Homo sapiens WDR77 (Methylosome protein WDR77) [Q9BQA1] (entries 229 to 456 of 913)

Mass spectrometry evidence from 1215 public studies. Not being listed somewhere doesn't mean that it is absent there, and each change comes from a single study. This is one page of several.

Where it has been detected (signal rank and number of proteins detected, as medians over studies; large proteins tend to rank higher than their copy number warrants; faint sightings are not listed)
- SD-1 cells  no. 1500 of 5700 (1 study)
- A549 cells (Homo sapiens with Influenza A virus)  no. 1700 of 7100 (4 studies, 1300 to 3800)
- SU.86.86 cells  no. 1800 of 7900 (1 study)
- pancreatic stellate cells  no. 1300 of 4200 (1 study)
- microglia  no. 1700 of 7200 (1 study)
- MNT-1 cells  no. 1500 of 5800 (2 studies, 1500 to 1600)
- HSC-6 cells  no. 1100 of 3200 (1 study)
- PLB-985 cells  no. 1500 of 5900 (1 study)
- 293T cells  no. 1500 of 5400 (2 studies, 750 to 2200)
- hCMEC/D3 cells  no. 1500 of 5500 (2 studies, 880 to 2100)
- SCC61 cells  no. 1200 of 3300 (1 study)
- HepAD38 cells  no. 1300 of 4400 (1 study)
- trophoblast stem cells  no. 1400 of 5200 (2 studies, 670 to 2200)
- neuroblastoma cells  no. 1200 of 3800 (1 study)
- mesenchymal stem cells  no. 1400 of 4800 (4 studies, 1200 to 1700)
- T24 cells  no. 1300 of 4400 (4 studies, 340 to 2000)
- ACHN cells  no. 1200 of 3400 (1 study)
- NCI-H292 cells  no. 910 of 2000 (1 study)
- iPSC-derived neural stem cells (Homo sapiens with Dengue virus)  no. 790 of 1500 (1 study)
- iPSC-derived podocytes  no. 1200 of 3400 (1 study)
- A549 cells (Homo sapiens with Human adenovirus C serotype 5)  no. 1500 of 5600 (1 study)
- colorectal adenoma  no. 1500 of 5200 (2 studies, 1300 to 1600)
- HMy2.C1R cells  no. 1800 of 7700 (1 study)
- A375 cells  no. 1600 of 5900 (14 studies, middle half 1100 to 2200)
- OCI-AML2 cells  no. 1500 of 5200 (2 studies, 980 to 2000)
- HFF-1 cells (Homo sapiens with Monkeypox virus)  no. 1100 of 3000 (1 study)
- 2102Ep cells  no. 1200 of 3200 (1 study)
- placenta barrier model  no. 1700 of 7000 (1 study)
- iPSC-derived astrocytes  no. 1700 of 6900 (3 studies, 1600 to 2700)
- blastocyst  no. 1600 of 5800 (1 study)
- patient-derived glioblastoma cells  no. 1300 of 4100 (1 study)
- diffuse intrinsic pontine glioma cells  no. 1100 of 2600 (1 study)
- iPSC-derived microglia  no. 1700 of 6500 (3 studies, 1500 to 2900)
- stem cell-derived islets  no. 1400 of 4700 (1 study)
- endothelial colony forming cells  no. 1900 of 8300 (1 study)
- liver metastasis  no. 1800 of 7000 (1 study)
- THP-1 cells  no. 1400 of 4600 (18 studies, middle half 960 to 1800)
- BxPC-3 cells  no. 1000 of 2400 (1 study)
- KG-1a cells  no. 1600 of 6000 (1 study)
- esophagus  no. 1600 of 5800 (3 studies, 1300 to 3100)
- double-positive cells  no. 1600 of 5800 (1 study)
- THP-1 cells (Homo sapiens with Semliki Forest virus)  no. 1500 of 4900 (1 study)
- Kasumi-1 cells  no. 1400 of 4500 (3 studies, 1100 to 1700)
- olfactory bulb  no. 1200 of 3000 (2 studies, 840 to 1500)
- lentoid bodies  no. 2000 of 8700 (1 study)
- prostate tumor orthograft (Homo sapiens with Mus musculus)  no. 1100 of 3000 (1 study)
- ventricular zone  no. 1100 of 2600 (1 study)
- HPNE cells  no. 1500 of 4900 (1 study)
- KG-1 cells  no. 1600 of 6000 (1 study)
- neurons  no. 1600 of 5800 (1 study)
- glioma stem cells  no. 1800 of 7000 (3 studies, 1200 to 2100)
- RS4;11 cells  no. 1600 of 5800 (1 study)
- THP-1 macrophages  no. 1300 of 4000 (10 studies, middle half 1200 to 1700)
- RPE1 cells  no. 1400 of 4600 (3 studies, 1300 to 1800)
- ECRF24 cells  no. 1200 of 3300 (1 study)
- Caki-1 cells  no. 1100 of 2800 (2 studies)
- U-87 MG cells  no. 1600 of 5200 (4 studies, 1200 to 2200)
- anterior lens capsule  no. 1600 of 5500 (1 study)
- SQ20B cells  no. 1200 of 3200 (1 study)
- HEL92.1.7 cells  no. 1700 of 5800 (1 study)
- NCI-H1975 cells  no. 1600 of 5500 (2 studies, 1500 to 1700)
- limbal epithelial stem cells  no. 1400 of 4100 (1 study)
- chronic lymphocytic leukemia cells  no. 1400 of 3800 (3 studies, 1300 to 1500)
- LS1034 cells  no. 1900 of 7900 (1 study)
- A549 cells  no. 1800 of 6300 (26 studies, middle half 1000 to 2200)
- Mast97 cells  no. 2100 of 8700 (1 study)
- jejunal enterocytes  no. 1700 of 6200 (1 study)
- MAST109 cells  no. 2100 of 8700 (1 study)
- brain organoids (Homo sapiens with Oropouche virus)  no. 1600 of 5200 (1 study)
- embryonic stem cells  no. 1900 of 7100 (6 studies, 920 to 4300)
- BLM cells  no. 2000 of 7700 (1 study)
- SK-N-SH cells (Homo sapiens with Japanese encephalitis virus)  no. 1300 of 3200 (1 study)
- A375R cells  no. 1700 of 5600 (1 study)
- UMRC-2 cells  no. 1100 of 2400 (1 study)
- skeletal muscle fibers  no. 1000 of 2100 (2 studies, 850 to 1200)
- SIG-M5 cells  no. 1700 of 5800 (1 study)
- H9 embryonic stem cells  no. 1500 of 4600 (1 study)
- HK-2 cells  no. 1500 of 4600 (2 studies, 560 to 2500)
- cartilage chondrocytes  no. 1300 of 3100 (1 study)
- SK-N-SH cells (Homo sapiens with West Nile virus)  no. 1300 of 3200 (1 study)
- epidermal keratinocytes  no. 1200 of 2900 (3 studies, 820 to 1400)
- cultured breast cell line  no. 1900 of 6900 (1 study)
- cerebral organoids  no. 1700 of 5700 (8 studies, middle half 1300 to 2400)
- keratinocytes  no. 1500 of 4100 (6 studies, 970 to 1800)
- HUVEC  no. 1800 of 6500 (5 studies, 870 to 3000)
- triple-negative breast cancer cells  no. 1100 of 2300 (1 study)
- intervertebral disc  no. 860 of 1400 (1 study)
- T47D cells  no. 1500 of 4200 (6 studies, 840 to 3900)
- ME-1 cells  no. 1700 of 5800 (1 study)
- BT40 cells  no. 1600 of 4600 (1 study)
- type 1 skeletal muscle fibers  no. 1000 of 1900 (1 study)
- iPSC-derived cortical neurons  no. 1700 of 5500 (2 studies, 1400 to 2000)
- bronchial epithelial cells  no. 1600 of 4600 (2 studies, 1200 to 2000)
- KCNR cells  no. 2200 of 8700 (1 study)
- RKO cells  no. 1700 of 5200 (9 studies, middle half 1400 to 1800)
- substantia nigra  no. 1600 of 5000 (2 studies, 1300 to 2000)
- meibomian gland carcinoma cells  no. 1400 of 3800 (1 study)
- iPSC-derived myoblasts  no. 1800 of 5700 (1 study)
- SW1990 cells  no. 1900 of 7000 (1 study)
- cardiac microtissue  no. 1300 of 3300 (1 study)
- semen  no. 990 of 1800 (1 study)
- intestinal organoid monolayers (Homo sapiens with microbial community)  no. 1900 of 6300 (1 study)
- low-grade serous ovarian cancer cells  no. 1400 of 3400 (1 study)
- colorectal cancer organoids  no. 1900 of 6200 (3 studies, 670 to 3300)
- lung microvascular endothelial cells  no. 1600 of 4600 (1 study)
- Hs68 cells  no. 800 of 1200 (1 study)
- AMO-1 cells  no. 1700 of 5300 (1 study)
- H226 cells  no. 1300 of 3100 (1 study)
- iPSC-derived cardiomyocytes  no. 1600 of 4600 (8 studies, middle half 1400 to 1900)
- prostate  no. 1600 of 4700 (2 studies, 1500 to 1700)
- H1944 cells  no. 1200 of 2700 (1 study)
- Caki-2 cells  no. 1400 of 3300 (1 study)
- Mono-Mac-6 cells  no. 1800 of 6000 (1 study)
- CHLA-266 cells  no. 1200 of 2700 (1 study)
- OE33 cells  no. 1600 of 4600 (2 studies, 1200 to 2000)
- SK-N-BE(2) cells (Homo sapiens with Human alphaherpesvirus 3)  no. 1800 of 5600 (1 study)
- lung adenocarcinoma cells  no. 2000 of 7100 (2 studies, 1900 to 2200)
- HCCLM3 cells  no. 1800 of 5800 (1 study)
- MDA-MB-231 cells  no. 1700 of 4700 (35 studies, middle half 1200 to 2500)
- KYSE-270 cells  no. 2200 of 8300 (1 study)
- cultured cancer cells  no. 2200 of 8300 (1 study)
- intrahepatic cholangiocarcinoma cell lines  no. 1200 of 2700 (1 study)
- left ventricle myocardium  no. 1300 of 2700 (2 studies, 1200 to 1300)
- AML blasts  no. 1800 of 5800 (2 studies, 1400 to 2300)
- maternal-fetal contact region  no. 840 of 1200 (1 study)
- skull  no. 1600 of 4200 (2 studies, 1300 to 1900)
- NB4 cells  no. 1700 of 4900 (2 studies, 1500 to 1900)
- UT-7 cells  no. 1900 of 5900 (1 study)
- HPAF-II cells  no. 1500 of 3800 (2 studies, 1200 to 1800)
- SUIT-2 cells  no. 1200 of 2300 (2 studies, 1100 to 1200)
- ML-2 cells  no. 1900 of 5800 (1 study)
- dental pulp stem cells  no. 1600 of 4400 (1 study)
- NCH82 cells  no. 1300 of 2600 (1 study)
- type 2 skeletal muscle fibers  no. 1100 of 1900 (1 study)
- A549 cells (Homo sapiens with Influenza B virus)  no. 1800 of 5300 (1 study)
- WM239A cells  no. 2100 of 7200 (1 study)
- bronchoalveolar lavage fluid  no. 1400 of 3200 (2 studies, 1100 to 1700)
- ovarian tumor  no. 2100 of 7300 (3 studies, 1300 to 2600)
- colon goblet cells  no. 2000 of 6800 (1 study)
- cortical neurons  no. 1100 of 2200 (1 study)
- cortical organoids  no. 1700 of 4900 (4 studies, 880 to 2700)
- adipocytes  no. 1500 of 3700 (2 studies, 1300 to 1700)
- EOL-1 cells  no. 1900 of 5900 (1 study)
- ReN-derived astrocytes  no. 1200 of 2300 (1 study)
- C-28/I2 cells  no. 1500 of 3800 (1 study)
- thrombus  no. 1000 of 1800 (2 studies, 840 to 1300)
- SK-MEL-28 cells  no. 2100 of 7000 (2 studies, 2000 to 2200)
- rectal cancer  no. 1600 of 4000 (1 study)
- bladder cancer cell lines  no. 1700 of 4900 (1 study)
- 293T cells (Homo sapiens with Severe acute respiratory syndrome coronavirus 2)  no. 2200 of 7600 (1 study)
- skeletal muscle  no. 1400 of 3000 (9 studies, middle half 1300 to 1400)
- cardiac fibroblasts  no. 1600 of 3900 (1 study)
- SW48 cells  no. 1500 of 3400 (1 study)
- MM.1S cells  no. 1900 of 5900 (7 studies, 1700 to 5400)
- Caco-2 cells  no. 1800 of 4900 (6 studies, 970 to 3000)
- BT-549 cells  no. 1900 of 5900 (4 studies, 1200 to 3800)
- SK-MEL-147 cells  no. 2300 of 8000 (1 study)
- ovary  no. 1500 of 3600 (2 studies, 1300 to 1700)
- HFFF-TERT fibroblasts (Homo sapiens with human cytomegalovirus)  no. 1900 of 5800 (1 study)
- olfactory mucosa  no. 1500 of 3300 (1 study)
- CD34+ bone marrow cells  no. 1600 of 4100 (1 study)
- enteroids  no. 2000 of 6300 (1 study)
- NB1 cells  no. 2300 of 8300 (2 studies, 820 to 3800)
- pancreatic cancer cell lines  no. 1500 of 3500 (1 study)
- MM6 cells  no. 2000 of 5900 (1 study)
- SK-HEP-1 cells  no. 1600 of 3600 (1 study)
- TT cells  no. 2300 of 8100 (1 study)
- ChiPS4 cells  no. 1600 of 3900 (1 study)
- skin fibroblasts  no. 1700 of 4500 (6 studies, 1300 to 2000)
- hTERT-BJ-5ta fibroblasts  no. 1200 of 2300 (1 study)
- head and neck squamous cell carcinoma tumor  no. 2500 of 9200 (1 study)
- alveolar type 2 epithelial cells  no. 1300 of 2600 (1 study)
- Burkitt lymphoma tumor  no. 1800 of 4900 (1 study)
- CD34+ hematopoietic stem/progenitor cells  no. 2200 of 7000 (1 study)
- SUIT-2.028 cells  no. 1100 of 1700 (1 study)
- induced hepatocytes  no. 2000 of 5900 (1 study)
- A549 cells (Homo sapiens with Severe acute respiratory syndrome coronavirus 2)  no. 1700 of 4100 (4 studies, 750 to 3000)
- epidermis  no. 1200 of 2200 (2 studies, 1200 to 1300)
- pancreatic ductal adenocarcinoma cells  no. 1000 of 1400 (1 study)
- testis  no. 1600 of 3900 (2 studies, 990 to 2300)
- hippocampus  no. 1700 of 4200 (3 studies, 260 to 2800)
- SK-N-SH cells  no. 1500 of 3300 (1 study)
- bone marrow reticulocytes  no. 1100 of 1700 (1 study)
- naive B cells  no. 1500 of 3300 (2 studies, 1100 to 1900)
- thoracic aorta  no. 2200 of 6800 (1 study)
- cancer-associated fibroblasts  no. 2200 of 6700 (2 studies, 1500 to 2900)
- THP-1 macrophages (Homo sapiens with Vaccinia virus)  no. 2300 of 7200 (1 study)
- HCA2 fibroblasts  no. 1200 of 2000 (1 study)
- urothelial tumor cells  no. 1600 of 3700 (1 study)
- colon cancer cells  no. 2100 of 6100 (1 study)
- iris  no. 1400 of 2800 (1 study)
- subcutaneous adipose tissue  no. 1800 of 4800 (2 studies, 1600 to 2100)
- MOLM-13 cells  no. 2100 of 5800 (3 studies, 1200 to 2400)
- monocyte-derived macrophages  no. 2000 of 5800 (4 studies, 1900 to 3100)
- patient-derived tumoroids  no. 2200 of 6600 (1 study)
- KGN cells  no. 1700 of 4100 (3 studies, 1500 to 2200)
- H1975 cells  no. 1500 of 3000 (1 study)
- OV231 cells  no. 2300 of 7200 (1 study)
- Ewing sarcoma xenograft tumors (Homo sapiens with Mus musculus)  no. 2000 of 5600 (1 study)
- aortic valve  no. 1700 of 3800 (1 study)
- HGEK-16 gingival keratinocytes (Homo sapiens with Aggregatibacter aphrophilus)  no. 1600 of 3300 (1 study)
- U937 cells  no. 2000 of 5400 (6 studies, 1100 to 2500)
- transplanted colon organoids  no. 1900 of 4700 (1 study)
- SK-OV-3 cells  no. 1900 of 4900 (2 studies, 1600 to 2200)
- primary hepatocytes  no. 2000 of 5400 (2 studies, 1600 to 2400)
- granulosa cells  no. 1700 of 4000 (4 studies, 1700 to 1800)
- acute myeloid leukemia cells  no. 1800 of 4300 (1 study)
- lymphoblastoid cells  no. 1700 of 3600 (2 studies, 1600 to 1700)
- A1847 cells  no. 1800 of 4400 (1 study)
- pancreatic β-like cell spheroids  no. 1300 of 2400 (1 study)
- epithelial cells  no. 1500 of 2900 (1 study)
- neural stem cell spheroids  no. 1400 of 2600 (1 study)
- AML cells  no. 2100 of 5800 (4 studies, 1100 to 3400)
- MUTZ-3 cells  no. 1800 of 4200 (1 study)
- CFPAC-1 cells  no. 1300 of 2200 (2 studies)
- RPTEC/TERT1 cells  no. 1600 of 3300 (2 studies, 1200 to 2000)
- iPSC-derived retinal pigment epithelium  no. 2400 of 7600 (1 study)
- HPAC cells  no. 1800 of 4300 (2 studies, 1200 to 2400)
- HGEK-16 gingival keratinocytes (Homo sapiens with Aggregatibacter aphrophilus with Aggregatibacter actinomycetemcomitans)  no. 1600 of 3300 (1 study)
- iPS cells  no. 1700 of 3800 (4 studies, 1400 to 2000)
- MEG-01 cells  no. 2400 of 7300 (2 studies, 930 to 3800)
- skull bone marrow  no. 1800 of 4300 (1 study)
- cytotrophoblast progenitor cells  no. 1500 of 2900 (1 study)
- HFF-1 cells  no. 1900 of 4700 (4 studies, 1300 to 2900)
- WPMY-1 cells  no. 1500 of 3100 (1 study)
- Huh7 cells (Homo sapiens with SARS coronavirus)  no. 2200 of 6500 (1 study)
- Hs 766T cells  no. 1400 of 2400 (2 studies, 1300 to 1400)
- BJ fibroblasts  no. 1400 of 2500 (1 study)